== YPEL2 Protein yippee-like 2, Homo sapiens ==

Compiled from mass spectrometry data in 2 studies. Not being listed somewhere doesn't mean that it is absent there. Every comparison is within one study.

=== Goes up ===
day 4 of differentiation vs day 0 iPSCs — human Ff-I01 iPSCs differentiated into hepatocyte-like cells in 2D culture — 8.7x (n=2)
day 7 of differentiation vs day 0 iPSCs — human Ff-I01 iPSCs differentiated into hepatocyte-like cells in 2D culture — 16x (n=3)
day 9 of differentiation vs day 0 iPSCs — human Ff-I01 iPSCs differentiated into hepatocyte-like cells in 2D culture — 12x (n=3)
day 11 of differentiation vs day 0 iPSCs — human Ff-I01 iPSCs differentiated into hepatocyte-like cells in 2D culture — 12x (n=3); this study has 3 more such comparisons
2% DMSO vs N2B27 medium without DMSO — human naive pluripotent stem cells differentiated in 2D culture toward trophectoderm — 1.9x